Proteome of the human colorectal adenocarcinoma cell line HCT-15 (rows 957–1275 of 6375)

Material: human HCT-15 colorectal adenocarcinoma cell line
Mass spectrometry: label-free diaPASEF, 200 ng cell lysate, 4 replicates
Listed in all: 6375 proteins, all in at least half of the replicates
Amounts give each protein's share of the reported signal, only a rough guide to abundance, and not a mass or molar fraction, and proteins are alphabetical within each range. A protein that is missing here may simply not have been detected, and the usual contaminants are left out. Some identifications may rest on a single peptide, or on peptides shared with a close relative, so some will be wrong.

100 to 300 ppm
Gene	Protein name
AAMDC	Mth938 domain-containing protein
ABLIM1	Actin-binding LIM protein 1
ACAT2	Acetyl-CoA acetyltransferase, cytosolic
ACBD6	Acyl-CoA-binding domain-containing protein 6
ACYP1	Acylphosphatase-1
AIF1L	Allograft inflammatory factor 1-like
AK4	Adenylate kinase 4, mitochondrial
ALDOC	Fructose-bisphosphate aldolase C
ALYREF	THO complex subunit 4
ANAPC16	Anaphase-promoting complex subunit 16
ANKHD1	Ankyrin repeat and KH domain-containing protein 1
ANKRD54	Ankyrin repeat domain-containing protein 54
ANP32E	Acidic leucine-rich nuclear phosphoprotein 32 family member E
API5	Apoptosis inhibitor 5
APOO	MICOS complex subunit MIC26
AREG	Amphiregulin
ARID1A	AT-rich interactive domain-containing protein 1A
ASRGL1	Isoaspartyl peptidase/L-asparaginase
ATF7IP	Activating transcription factor 7-interacting protein 1
ATN1	Atrophin-1
ATXN3	Ataxin-3
BACC1	BPTF-associated chromatin complex component 1
BAG4	BAG family molecular chaperone regulator 4
BCL2L12	Bcl-2-like protein 12
BCL2L13	Bcl-2-like protein 13
BCL9L	B-cell CLL/lymphoma 9-like protein
BET1L	BET1-like protein
BLOC1S3	Biogenesis of lysosome-related organelles complex 1 subunit 3
BLOC1S5	Biogenesis of lysosome-related organelles complex 1 subunit 5
BLVRB	Flavin reductase (NADPH)
BORCS5	BLOC-1-related complex subunit 5
BORCS7	BLOC-1-related complex subunit 7
C1orf122	Uncharacterized protein C1orf122
CARMIL2	Capping protein, Arp2/3 and myosin-I linker protein 2
CAV1	Caveolin-1
CCDC134	Coiled-coil domain-containing protein 134
CCT4	T-complex protein 1 subunit delta
CCT6A	T-complex protein 1 subunit zeta
CD276	CD276 antigen
CD9	CD9 antigen
CDC37L1	Hsp90 co-chaperone Cdc37-like 1
CDC42EP1	Cdc42 effector protein 1
CDCP1	CUB domain-containing protein 1
CELF1	CUGBP Elav-like family member 1
CEP55	Centrosomal protein of 55 kDa
CGGBP1	CGG triplet repeat-binding protein 1
CHAMP1	Chromosome alignment-maintaining phosphoprotein 1
CHMP4B	Charged multivesicular body protein 4b
CIB1	Calcium and integrin-binding protein 1
CLINT1	Clathrin interactor 1
CLN5	Bis(monoacylglycero)phosphate synthase CLN5
CNPY3	Protein canopy homolog 3
COMMD3	COMM domain-containing protein 3
COMMD6	COMM domain-containing protein 6
CORO7	Coronin-7
COX7A2L	Cytochrome c oxidase subunit 7A2-like, mitochondrial
CPLX1	Complexin-1
CPSF4	Cleavage and polyadenylation specificity factor subunit 4
CSRP2	Cysteine and glycine-rich protein 2
CTBP1	C-terminal-binding protein 1
CUEDC2	CUE domain-containing protein 2
CUX1	Homeobox protein cut-like 1
CYB5A	Cytochrome b5
CYRIB	CYFIP-related Rac1 interactor B
CYSTM1	Cysteine-rich and transmembrane domain-containing protein 1
DBNL	Drebrin-like protein
DCBLD2	Discoidin, CUB and LCCL domain-containing protein 2
DCP1A	mRNA-decapping enzyme 1A
DDAH2	Putative hydrolase DDAH2
DDX17	Probable ATP-dependent RNA helicase DDX17
DNAJA1	DnaJ homolog subfamily A member 1
DNAJB1	DnaJ homolog subfamily B member 1
DPF2	Zinc finger protein ubi-d4
DYNC1LI1	Cytoplasmic dynein 1 light intermediate chain 1
E2F4	Transcription factor E2F4
EEF1G	Elongation factor 1-gamma
EGFR	Epidermal growth factor receptor
EIF1AD	Probable RNA-binding protein EIF1AD
EIF3G	Eukaryotic translation initiation factor 3 subunit G
EIF3H	Eukaryotic translation initiation factor 3 subunit H
EIF4EBP2	Eukaryotic translation initiation factor 4E-binding protein 2
EMD	Emerin
ENPP4	Bis(5'-adenosyl)-triphosphatase ENPP4
ERICH1	Glutamate-rich protein 1
ERO1A	ERO1-like protein alpha
ERRFI1	ERBB receptor feedback inhibitor 1
EXOSC6	Exosome complex component MTR3
F11R	Junctional adhesion molecule A
FAM107B	Protein FAM107B
FAM114A2	Protein FAM114A2
FEN1	Flap endonuclease 1
FHL3	Four and a half LIM domains protein 3
FIS1	Mitochondrial fission 1 protein
FOXK1	Forkhead box protein K1
GANAB	Neutral alpha-glucosidase AB
GCC1	GRIP and coiled-coil domain-containing protein 1
GFUS	GDP-L-fucose synthase
GGA1	ADP-ribosylation factor-binding protein GGA1
GINS4	DNA replication complex GINS protein SLD5
GLG1	Golgi apparatus protein 1
GLOD4	Glyoxalase domain-containing protein 4
GLS	Glutaminase kidney isoform, mitochondrial
GMDS	GDP-mannose 4,6 dehydratase
GNAI3	Guanine nucleotide-binding protein G(i) subunit alpha-3
GNG5	Guanine nucleotide-binding protein G(I)/G(S)/G(O) subunit gamma-5
GOLGA4	Golgin subfamily A member 4
GON7	EKC/KEOPS complex subunit GON7
GORASP2	Golgi reassembly-stacking protein 2
GPKOW	G-patch domain and KOW motifs-containing protein
GTF2H5	General transcription factor IIH subunit 5
H1-2	Histone H1.2
H3-7	Histone H3-7
HCCS	Holocytochrome c-type synthase
HEBP1	Heme-binding protein 1
HIRIP3	HIRA-interacting protein 3
HLA-B	HLA class I histocompatibility antigen, B alpha chain
HNRNPF	Heterogeneous nuclear ribonucleoprotein F
HNRNPH1	Heterogeneous nuclear ribonucleoprotein H1
HPSE	Heparanase
HRAS	GTPase HRas
HSF1	Heat shock factor protein 1
HSPA4	Heat shock 70 kDa protein 4
HTATSF1	17S U2 SnRNP complex component HTATSF1
IFT22	Intraflagellar transport protein 22 homolog
IGFBP2	Insulin-like growth factor-binding protein 2
IK	Protein Red
IKBKG	NF-kappa-B essential modulator
ILF3	Interleukin enhancer-binding factor 3
IMPDH2	Inosine-5'-monophosphate dehydrogenase 2
IRF2BP2	Interferon regulatory factor 2-binding protein 2
ITGA6	Integrin alpha-6
ITK	Tyrosine-protein kinase ITK/TSK
IWS1	Protein IWS1 homolog
JCAD	Junctional cadherin 5-associated protein
JUND	Transcription factor JunD
KLC1	Kinesin light chain 1
LARP4B	La-related protein 4B
LETM1	Mitochondrial proton/calcium exchanger protein
LGALSL	Galectin-related protein
LYRM7	Complex III assembly factor LYRM7
LYSMD2	LysM and putative peptidoglycan-binding domain-containing protein 2
LZTFL1	Leucine zipper transcription factor-like protein 1
MAL2	Protein MAL2
MAT2B	Methionine adenosyltransferase 2 subunit beta
MAVS	Mitochondrial antiviral-signaling protein
MED15	Mediator of RNA polymerase II transcription subunit 15
MED28	Mediator of RNA polymerase II transcription subunit 28
MED30	Mediator of RNA polymerase II transcription subunit 30
MED8	Mediator of RNA polymerase II transcription subunit 8
MIA2	Melanoma inhibitory activity protein 2
MICOS10	MICOS complex subunit MIC10
MIER1	Mesoderm induction early response protein 1
MNAT1	CDK-activating kinase assembly factor MAT1
MRPL52	Large ribosomal subunit protein mL52
MRPL58	Large ribosomal subunit protein mL62
MT-CO2	Cytochrome c oxidase subunit 2
MXRA7	Matrix-remodeling-associated protein 7
MYG1	MYG1 exonuclease
MZT2B	Mitotic-spindle organizing protein 2B
NCBP2	Nuclear cap-binding protein subunit 2
NCS1	Neuronal calcium sensor 1
NDRG2	Protein NDRG2
NDUFB11	NADH dehydrogenase [ubiquinone] 1 beta subcomplex subunit 11, mitochondrial
NHP2	H/ACA ribonucleoprotein complex subunit 2
NHSL3	NHS-like protein 3
NONO	Non-POU domain-containing octamer-binding protein
NOPCHAP1	NOP protein chaperone 1
NRBF2	Nuclear receptor-binding factor 2
NUBP1	Cytosolic Fe-S cluster assembly factor NUBP1
OSTF1	Osteoclast-stimulating factor 1
PA2G4	Proliferation-associated protein 2G4
PAIP1	Polyadenylate-binding protein-interacting protein 1
PAK1	Serine/threonine-protein kinase PAK 1
PALM2AKAP2	PALM2-AKAP2 fusion protein
PAWR	PRKC apoptosis WT1 regulator protein
PCBP3	Poly(rC)-binding protein 3
PCM1	Pericentriolar material 1 protein
PDCL3	Phosducin-like protein 3
PDIA6	Protein disulfide-isomerase A6
PDLIM7	PDZ and LIM domain protein 7
PEX19	Peroxisomal biogenesis factor 19
PHLDA1	Pleckstrin homology-like domain family A member 1
PIN4	Peptidyl-prolyl cis-trans isomerase NIMA-interacting 4
PIR	Pirin
PLBD2	Putative phospholipase B-like 2
PLD3	5'-3' exonuclease PLD3
PMF1	Polyamine-modulated factor 1
POLR2F	DNA-directed RNA polymerases I, II, and III subunit RPABC2
POLR2L	DNA-directed RNA polymerases I, II, and III subunit RPABC5
POLR2M	DNA-directed RNA polymerase II subunit GRINL1A
PPCDC	Phosphopantothenoylcysteine decarboxylase
PPHLN1	Periphilin-1
PPIE	Peptidyl-prolyl cis-trans isomerase E
PPIF	Peptidyl-prolyl cis-trans isomerase F, mitochondrial
PPIL3	Peptidyl-prolyl cis-trans isomerase-like 3
PPP1R18	Phostensin
PPP1R9B	Neurabin-2
PPP2R1A	Serine/threonine-protein phosphatase 2A 65 kDa regulatory subunit A alpha isoform
PRNP	Major prion protein
PRRC1	Protein PRRC1
PRRC2C	Protein PRRC2C
PSAT1	Phosphoserine aminotransferase
PSIP1	PC4 and SFRS1-interacting protein
PSMA7	Proteasome subunit alpha type-7
PSMD10	26S proteasome non-ATPase regulatory subunit 10
PSMD13	26S proteasome non-ATPase regulatory subunit 13
PSMD14	26S proteasome non-ATPase regulatory subunit 14
PSMD7	26S proteasome non-ATPase regulatory subunit 7
PTBP1	Polypyrimidine tract-binding protein 1
PTK7	Inactive tyrosine-protein kinase 7
PUDP	Pseudouridine-5'-phosphatase
PUM1	Pumilio homolog 1
QKI	KH domain-containing RNA-binding protein QKI
QRICH1	Transcriptional regulator QRICH1
RABEP2	Rab GTPase-binding effector protein 2
RAC1	Ras-related C3 botulinum toxin substrate 1
RACK1	Small ribosomal subunit protein RACK1
RAI14	Ankycorbin
RANGAP1	Ran GTPase-activating protein 1
RBBP7	Histone-binding protein RBBP7
RBM38	RNA-binding protein 38
RBMXL1	RNA binding motif protein, X-linked-like-1
REPS1	RalBP1-associated Eps domain-containing protein 1
REXO2	Oligoribonuclease, mitochondrial
RHOA	Transforming protein RhoA
RNF114	E3 ubiquitin-protein ligase RNF114
RNF20	E3 ubiquitin-protein ligase BRE1A
RNF7	RING-box protein 2
RPL10	Large ribosomal subunit protein uL16
RPL10A	Large ribosomal subunit protein uL1
RPL15	Large ribosomal subunit protein eL15
RPL19	Large ribosomal subunit protein eL19
RPL23	Large ribosomal subunit protein uL14
RPL29	Large ribosomal subunit protein eL29
RPL36AL	Ribosomal protein eL42-like
RPL9	Large ribosomal subunit protein uL6
RPLP0	Large ribosomal subunit protein uL10
RPS13	Small ribosomal subunit protein uS15
RPS16	Small ribosomal subunit protein uS9
RPS29	Small ribosomal subunit protein uS14
RRBP1	Ribosome-binding protein 1
RUVBL1	RuvB-like 1
SCPEP1	Retinoid-inducible serine carboxypeptidase
SDE2	Splicing regulator SDE2
SEC16A	Protein transport protein Sec16A
SEPHS1	Selenide, water dikinase 1
SEPTIN11	Septin-11
SEPTIN9	Septin-9
SF3B6	Splicing factor 3B subunit 6
SH3BGRL3	SH3 domain-binding glutamic acid-rich-like protein 3
SHMT2	Serine hydroxymethyltransferase, mitochondrial
SKA2	Spindle and kinetochore-associated protein 2
SKA3	Spindle and kinetochore-associated protein 3
SLC2A1	Solute carrier family 2, facilitated glucose transporter member 1
SLC35A4	SLC35A4 upstream open reading frame protein
SLC35D3	Solute carrier family 35 member D3
SLC39A10	Zinc transporter ZIP10
SLC39A6	Zinc transporter ZIP6
SMARCC2	SWI/SNF complex subunit SMARCC2
SMIM12	Small integral membrane protein 12
SMIM20	Small integral membrane protein 20
SNAPIN	SNARE-associated protein Snapin
SNRNP70	U1 small nuclear ribonucleoprotein 70 kDa
SNRPA1	U2 small nuclear ribonucleoprotein A'
SNRPF	Small nuclear ribonucleoprotein F
SOX9	Transcription factor SOX-9
SPINDOC	Spindlin interactor and repressor of chromatin-binding protein
SRM	Spermidine synthase
SSBP3	Single-stranded DNA-binding protein 3
STK24	Serine/threonine-protein kinase 24
STK39	STE20/SPS1-related proline-alanine-rich protein kinase
SUCLG2	Succinate--CoA ligase [GDP-forming] subunit beta, mitochondrial
SUPT4H1	Transcription elongation factor SPT4
SVIP	Small VCP/p97-interacting protein
SYPL1	Synaptophysin-like protein 1
TACC1	Transforming acidic coiled-coil-containing protein 1
TACC2	Transforming acidic coiled-coil-containing protein 2
TAF10	Transcription initiation factor TFIID subunit 10
TALDO1	Transaldolase
TARDBP	TAR DNA-binding protein 43
TAX1BP3	Tax1-binding protein 3
TFAM	Transcription factor A, mitochondrial
TGOLN2	Trans-Golgi network integral membrane protein 2
TKT	Transketolase
TMA7	Translation machinery-associated protein 7
TMEM30A	Cell cycle control protein 50A
TMF1	TATA element modulatory factor
TNFRSF10A	Tumor necrosis factor receptor superfamily member 10A
TNIP1	TNFAIP3-interacting protein 1
TOM1L1	TOM1-like protein 1
TOMM20	Mitochondrial import receptor subunit TOM20 homolog
TOMM34	Mitochondrial import receptor subunit TOM34
TOX4	TOX high mobility group box family member 4
TRAP1	Heat shock protein 75 kDa, mitochondrial
TRIP11	Thyroid receptor-interacting protein 11
TUBB6	Tubulin beta-6 chain
TUFM	Elongation factor Tu, mitochondrial
TYMP	Thymidine phosphorylase
UBAP1	Ubiquitin-associated protein 1
UBE2G2	Ubiquitin-conjugating enzyme E2 G2
UBE2L6	Ubiquitin/ISG15-conjugating enzyme E2 L6
UBE2S	Ubiquitin-conjugating enzyme E2 S
UBL7	Ubiquitin-like protein 7
UCK2	Uridine-cytidine kinase 2
UFC1	Ubiquitin-fold modifier-conjugating enzyme 1
URI1	Unconventional prefoldin RPB5 interactor 1
USF1	Upstream stimulatory factor 1
USP10	Ubiquitin carboxyl-terminal hydrolase 10
VAT1	Synaptic vesicle membrane protein VAT-1 homolog
VDAC2	Non-selective voltage-gated ion channel VDAC2
VPS28	Vacuolar protein sorting-associated protein 28 homolog
VPS37C	Vacuolar protein sorting-associated protein 37C
VPS4A	Vacuolar protein sorting-associated protein 4A
VSNL1	Visinin-like protein 1
YBX1	Y-box-binding protein 1
YBX3	Y-box-binding protein 3
ZFYVE19	Abscission/NoCut checkpoint regulator
ZNF706	Zinc finger protein 706
ZNHIT3	Zinc finger HIT domain-containing protein 3